# IDE – Insulin-degrading enzyme in Homo sapiens (entries 1 to 233 of 933)

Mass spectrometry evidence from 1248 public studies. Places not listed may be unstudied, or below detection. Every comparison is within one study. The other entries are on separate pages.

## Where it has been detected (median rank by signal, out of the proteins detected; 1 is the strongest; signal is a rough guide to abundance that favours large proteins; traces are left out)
• organotypic epidermis; #89 of 6700 (1 study)
• stratum corneum; #110 of 3500 (1 study)
• cultured breast cell line; #190 of 6900 (1 study)
• urothelial tumor cells; #140 of 3700 (1 study)
• SNU-C5 cells (Homo sapiens with Escherichia coli); #270 of 9100 (1 study)
• SNU-C5 cells; #270 of 8000 (1 study)
• MCF7 and T47D cells; #280 of 7400 (1 study)
• urothelial tumoroids; #200 of 3800 (1 study)
• ovarian clear cell carcinoma cells; #260 of 6100 (1 study)
• mammary epithelial and breast cancer cell lines; #240 of 4300 (1 study)
• A549 cells (Homo sapiens with Simian adenovirus Y25 with Severe acute respiratory syndrome coronavirus 2); #290 of 6400 (1 study)
• LS180 cells; #410 of 11000 (1 study)
• cervical squamous cell carcinoma cells; #320 of 6300 (1 study)
• A549-hACE2 cells (Homo sapiens with Severe acute respiratory syndrome coronavirus 2); #350 of 6700 (1 study)
• A549-hACE2 cells; #350 of 6700 (1 study)
• GSC456 glioblastoma stem cells; #380 of 7000 (1 study)
• OCI-Ly1 cells; #420 of 7900 (1 study)
• SW1463 cells; #440 of 8600 (1 study)
• low-grade serous ovarian cancer cells; #290 of 3400 (1 study)
• RC-K8 cells; #440 of 7800 (1 study)
• GP2d cells; #400 of 6200 (1 study)
• TEX cells; #430 of 6800 (1 study)
• NB1 cells; #500 of 8300 (2 studies, 230 to 760)
• Huh7 cells (Homo sapiens with SARS coronavirus); #440 of 6500 (1 study)
• LM2 cells; #480 of 7400 (1 study)
• MRC-5 cells (Homo sapiens with Simian adenovirus Y25 with Severe acute respiratory syndrome coronavirus 2); #450 of 5900 (1 study)
• dermal microvascular endothelial cells; #480 of 6700 (2 studies, 280 to 690)
• SK-MEL-239 cells; #420 of 4700 (1 study)
• 1BR3-hTERT cells; #530 of 7400 (1 study)
• fibroblasts (Homo sapiens with human cytomegalovirus); #500 of 6600 (1 study)
• PSN1 cells; #590 of 8900 (1 study)
• bladder cancer cell lines; #430 of 4900 (1 study)
• skin epidermis; #96 of 240 (1 study)
• THP-1 macrophages (Homo sapiens with Vaccinia virus); #540 of 7200 (1 study)
• NALM-6 cells; #570 of 8100 (1 study)
• NCI-H929 cells; #590 of 8500 (1 study)
• stem cell-derived cerebral organoids; #480 of 5600 (1 study)
• small airway; #340 of 2600 (1 study)
• MEL202 R625G-DEG cells; #590 of 7900 (1 study)
• HaCaT cells (Homo sapiens with Human alphaherpesvirus 1); #510 of 5800 (1 study)
• renal proximal tubular epithelial cells (Homo sapiens with BK polyomavirus); #580 of 7500 (1 study)
• Huh7 cells (Homo sapiens with MERS coronavirus); #560 of 6900 (1 study)
• fibroblasts (Homo sapiens with Murine respirovirus); #590 of 7300 (1 study)
• renal proximal tubular epithelial cells; #600 of 7500 (1 study)
• HCCLM3 cells; #540 of 5800 (1 study)
• SCaBER cells; #530 of 5400 (1 study)
• urothelial cells; #650 of 7500 (1 study)
• honeycomb cyst airway; #450 of 3500 (1 study)
• fibroblastic foci; #390 of 2700 (1 study)
• Caco-2 cells (Homo sapiens with Severe acute respiratory syndrome coronavirus 2); #550 of 5100 (4 studies, 510 to 910)
• LS1034 cells; #700 of 7900 (1 study)
• HFFF2 cells (Homo sapiens with Human betaherpesvirus 5); #650 of 6800 (1 study)
• urothelial cells (Homo sapiens with BK polyomavirus); #690 of 7500 (1 study)
• 293T cells (Homo sapiens with Severe acute respiratory syndrome coronavirus 2); #700 of 7600 (1 study)
• SW1990 cells; #670 of 7000 (1 study)
• kidney tubular epithelial cells; #770 of 9200 (1 study)
• giant cell tumor of bone cells; #680 of 7000 (1 study)
• A549-ACE2 cells; #620 of 5700 (3 studies, 230 to 1100)
• OV81.2 cells; #700 of 7200 (1 study)
• Huh-7 Lunet cells; #430 of 2700 (1 study)
• A549-ACE2 cells (Homo sapiens with Severe acute respiratory syndrome coronavirus 2); #630 of 5700 (3 studies, 210 to 1000)
• embryonic stem cells; #720 of 7200 (5 studies, 380 to 1600)
• CaOV3 cells; #600 of 5000 (1 study)
• lymphoma cell lines; #830 of 9100 (1 study)
• NIH:OVCAR-3 cells; #630 of 4900 (1 study)
• cancer cell lines; #750 of 6900 (2 studies, 490 to 1000)
• hESC-derived organoids; #760 of 7200 (1 study)
• endothelial cells; #590 of 4300 (1 study)
• Huh1 cells; #700 of 5900 (2 studies, 340 to 1100)
• CHME3 cells; #560 of 3800 (1 study)
• skin; #490 of 2900 (11 studies, middle half 200 to 650)
• A673 cells; #710 of 5900 (2 studies, 520 to 910)
• mesangial cells; #770 of 6800 (1 study)
• JeKo-1 cells; #690 of 5500 (1 study)
• pericytes; #760 of 6500 (1 study)
• epidermis of skin equivalent; #570 of 3700 (1 study)
• LNCaP AI cells; #780 of 6700 (1 study)
• A549 cells; #750 of 6200 (31 studies, middle half 500 to 1000)
• A2780 cells; #820 of 7300 (3 studies, 640 to 1000)
• Panc 10.05 cells; #710 of 5500 (1 study)
• DU145 cells; #760 of 6200 (2 studies, 550 to 960)
• A549 cells (Homo sapiens with Influenza B virus); #700 of 5300 (1 study)
• HFFF2 cells; #790 of 6700 (1 study)
• glioma stem cells; #810 of 7000 (3 studies, 770 to 1100)
• A549 cells (Homo sapiens with Severe acute respiratory syndrome coronavirus 2); #620 of 4100 (4 studies, 400 to 890)
• JJN-3 cells; #890 of 8400 (1 study)
• skin organoid epidermis; #820 of 7100 (1 study)
• HFFF-TERT fibroblasts; #810 of 6900 (2 studies, 760 to 860)
• MM6 cells; #760 of 5900 (1 study)
• A549 cells (Homo sapiens with Influenza A virus); #840 of 7100 (4 studies, 680 to 1500)
• osteoblasts; #840 of 7100 (1 study)
• SW480 cells; #810 of 6500 (9 studies, middle half 650 to 1200)
• Ramos cells; #680 of 4500 (5 studies, 520 to 1400)
• BT-474 cells; #780 of 5800 (4 studies, 590 to 930)
• HFFF-TERT fibroblasts (Homo sapiens with Vaccinia virus); #870 of 6900 (2 studies, 820 to 910)
• pelvis bone marrow; #770 of 5500 (1 study)
• MRC-5 cells; #720 of 4700 (2 studies, 440 to 1000)
• vertebra bone marrow; #780 of 5400 (1 study)
• AsPC-1 cells; #670 of 4000 (3 studies, 600 to 1100)
• SET-2 cells; #820 of 5900 (1 study)
• IGROV1 cells; #770 of 5200 (1 study)
• Mono-Mac-6 cells; #830 of 6000 (1 study)
• ES-2 cells; #750 of 4800 (1 study)
• osteosarcoma cells; #910 of 7100 (1 study)
• MCF10A cells; #810 of 5600 (9 studies, middle half 680 to 1400)
• U1 cells (Homo sapiens with Human immunodeficiency virus 1); #870 of 6400 (1 study)
• SNU-423 cells; #880 of 6600 (1 study)
• SaOS-2 cells; #910 of 7000 (1 study)
• A549 cells (Homo sapiens with Human adenovirus C serotype 5); #820 of 5600 (1 study)
• HFFF-TERT fibroblasts (Homo sapiens with Human betaherpesvirus 5); #910 of 7000 (2 studies, 910 to 920)
• NCI-H1568 cells; #920 of 7200 (1 study)
• HCT116 cells; #780 of 5100 (34 studies, middle half 610 to 1000)
• hTERT RPE-1 cells; #930 of 7100 (3 studies, 490 to 1100)
• UT-7 cells; #840 of 5900 (1 study)
• cultured cancer cells; #1000 of 8300 (1 study)
• carotid atherosclerotic plaque; #730 of 4400 (1 study)
• epidermis; #420 of 1400 (4 studies, 130 to 1500)
• U937 cells; #810 of 5400 (6 studies, 280 to 1200)
• KM12L4a cells; #840 of 5600 (1 study)
• Flp-In 293 cells; #980 of 7700 (1 study)
• enteroids; #890 of 6300 (1 study)
• SD-1 cells; #850 of 5700 (1 study)
• LS174T cells; #770 of 4700 (2 studies, 680 to 870)
• Ishikawa cells; #820 of 5400 (2 studies, 490 to 1200)
• HT-29 cells; #980 of 7500 (5 studies, 430 to 1400)
• MDA-MB-468 cells; #850 of 5600 (5 studies, 830 to 1700)
• SKOV3-IP1 cells; #900 of 6300 (1 study)
• colon organoids; #840 of 5400 (2 studies, 510 to 1200)
• T-REx-293 cells; #980 of 7100 (2 studies, 700 to 1300)
• OVSAHO cells; #820 of 5000 (1 study)
• SW620 cells; #840 of 5000 (6 studies, 630 to 1200)
• cerebral thrombus; #270 of 530 (1 study)
• 293T cells; #870 of 5400 (2 studies, 710 to 1000)
• pericytes (Homo sapiens with Human immunodeficiency virus 1 with Severe acute respiratory syndrome coronavirus 2); #960 of 6500 (1 study)
• arterial media; #310 of 670 (1 study)
• T24 cells; #780 of 4400 (4 studies, 330 to 840)
• T2 cells; #820 of 4700 (1 study)
• SiHa cells (Homo sapiens with Human papillomavirus type 16); #750 of 3900 (1 study)
• OVCAR-3 cells; #1100 of 8700 (2 studies, 830 to 1400)
• lymphoblastoid cells; #720 of 3600 (2 studies, 430 to 1000)
• BT-549 cells; #930 of 5900 (4 studies, 420 to 1800)
• HEK293 Flp-In cells; #1100 of 8400 (1 study)
• SKM-1 cells; #940 of 6000 (1 study)
• KBM-7 cells; #1100 of 7500 (1 study)
• MCF-7 cells; #830 of 4600 (32 studies, middle half 630 to 1100)
• Ewing sarcoma xenograft tumors (Homo sapiens with Mus musculus); #920 of 5600 (1 study)
• SCC13 cells; #820 of 4400 (1 study)
• Panc-1 cells; #930 of 5600 (8 studies, middle half 730 to 1000)
• red blood cells; #350 of 800 (4 studies, 320 to 420)
• Caco-2 cells; #860 of 4900 (6 studies, 520 to 1900)
• GAMG cells; #1000 of 7000 (2 studies, 960 to 1100)
• H4 cells; #890 of 5100 (1 study)
• A375 cells; #970 of 6000 (13 studies, middle half 910 to 1300)
• epithelium overlying fibroblastic foci; #630 of 2500 (1 study)
• cancer-associated fibroblasts; #1000 of 6700 (2 studies, 740 to 1300)
• neural stem cells; #1200 of 8400 (2 studies, 1100 to 1200)
• OCI-AML5 cells; #970 of 5900 (1 study)
• Huh7 cells (Homo sapiens with Severe acute respiratory syndrome coronavirus 2); #970 of 5900 (2 studies, 670 to 1300)
• UM-UC-3 cells; #830 of 4100 (2 studies, 620 to 1000)
• HUVEC; #1000 of 6300 (6 studies, 690 to 1300)
• induced pluripotent stem cells; #1100 of 7300 (17 studies, middle half 730 to 1300)
• RMG-1 cells; #650 of 2500 (1 study)
• AGS cells; #940 of 5300 (3 studies, 840 to 1300)
• H1299 cells; #1100 of 7300 (3 studies, 630 to 2400)
• pleura; #970 of 5500 (1 study)
• KG-1 cells; #1000 of 6000 (1 study)
• LM3 cells; #950 of 5300 (1 study)
• liver sinusoidal endothelial cells; #1100 of 6800 (1 study)
• lentoid bodies; #1200 of 8700 (1 study)
• bronchial epithelial cells (Homo sapiens with Severe acute respiratory syndrome coronavirus 2); #960 of 5400 (1 study)
• JHOC-5 cells; #1100 of 6900 (2 studies, 770 to 1400)
• SCC61 cells; #760 of 3300 (1 study)
• endothelial colony forming cells; #1200 of 8300 (1 study)
• bronchial epithelial cells (Homo sapiens with Severe acute respiratory syndrome-related coronavirus); #970 of 5400 (1 study)
• TT cells; #1200 of 8100 (1 study)
• skull bone marrow; #880 of 4300 (1 study)
• iPSC-derived retinal pigment epithelium; #1200 of 7600 (1 study)
• SW480 and SW620 cells; #810 of 3700 (1 study)
• pericytes (Homo sapiens with Severe acute respiratory syndrome coronavirus 2); #1100 of 6500 (1 study)
• UPMM3 cells; #760 of 3200 (1 study)
• brain endothelial cells; #1200 of 8500 (1 study)
• PL-21 cells; #1000 of 5700 (1 study)
• D283 Med cells; #1300 of 9600 (1 study)
• iPSC-derived neuronal cells; #1200 of 7600 (1 study)
• UPMM2 cells; #740 of 3000 (1 study)
• T47D cells; #880 of 4300 (8 studies, middle half 690 to 1100)
• HAP1 cells; #1100 of 7000 (12 studies, middle half 800 to 1400)
• glioblastoma stem cells; #790 of 3400 (1 study)
• OPM-2 cells; #1200 of 8100 (1 study)
• NCI-H838 cells; #760 of 3100 (1 study)
• sperm; #870 of 4000 (7 studies, 340 to 2100)
• OECM-1 cells; #1100 of 6700 (1 study)
• placenta barrier model; #1200 of 7000 (1 study)
• UPMD2 cells; #780 of 3200 (1 study)
• RT-112 cells; #700 of 2600 (2 studies, 580 to 820)
• ACHN cells; #810 of 3400 (1 study)
• high-grade glioma; #940 of 4600 (1 study)
• SUM159PT cells; #1000 of 5600 (5 studies, 640 to 1700)
• pancreatic duct-like organoids; #1000 of 5200 (2 studies, 980 to 1000)
• MEG-01 cells; #1200 of 7300 (2 studies, 1100 to 1300)
• trophectoderm-like cells; #1300 of 8600 (1 study)
• RS4;11 cells; #1100 of 5800 (1 study)
• OCI-AML2 cells; #1000 of 5200 (2 studies, 940 to 1100)
• intestinal epithelial cell monolayers; #1000 of 5500 (1 study)
• synovial membrane; #1200 of 7000 (1 study)
• skeletal muscle fibers; #650 of 2200 (7 studies, 500 to 1900)
• metastatic pancreatic ductal adenocarcinoma tumor; #1200 of 7000 (1 study)
• N/TERT keratinocytes; #970 of 4700 (1 study)
• subcutaneous adipose tissue; #980 of 4800 (2 studies, 600 to 1400)
• colon cancer cells; #1100 of 6100 (1 study)
• reticulocytes; #480 of 1200 (1 study)
• bone marrow mesenchymal stem cells; #1100 of 5500 (2 studies, 720 to 1400)
• HEK293 cells; #1100 of 5500 (51 studies, middle half 780 to 1400)
• retinal pigment epithelium; #1200 of 7100 (1 study)
• KURAMOCHI cells; #1000 of 5100 (1 study)
• DAOY cells; #1100 of 5900 (2 studies, 1000 to 1200)
• gastric cancer cell lines; #1200 of 7500 (1 study)
• A549-ACE2 cells (Homo sapiens with Severe acute respiratory syndrome-related coronavirus); #1100 of 5700 (1 study)
• HEK293T cells; #1000 of 5200 (47 studies, middle half 740 to 1200)
• MFM223 and MDA-MB-231 cells; #1200 of 6900 (1 study)
• patient-derived tumoroids; #1200 of 6600 (1 study)
• COR-L24 cells; #1300 of 8500 (1 study)
• MDA-MB-231-LM2 cells; #1100 of 5600 (1 study)
• blood outgrowth endothelial cells; #1300 of 8300 (1 study)
• exocrine pancreas; #1100 of 5800 (2 studies)
• SK-OV-3 cells; #1000 of 4800 (3 studies, 840 to 1100)
• U2OS cells; #1100 of 5200 (18 studies, middle half 880 to 1400)
• liver endothelial cells; #1300 of 8400 (1 study)
• brain microvascular endothelial cells; #1000 of 4900 (5 studies, 820 to 2100)
• lung endothelial cells; #1400 of 8500 (1 study)
• RD cells; #1300 of 7700 (2 studies, 900 to 1700)
• cholangiocytes; #1300 of 7500 (1 study)
• Flp-In T-REx 293 cells; #1400 of 8300 (1 study)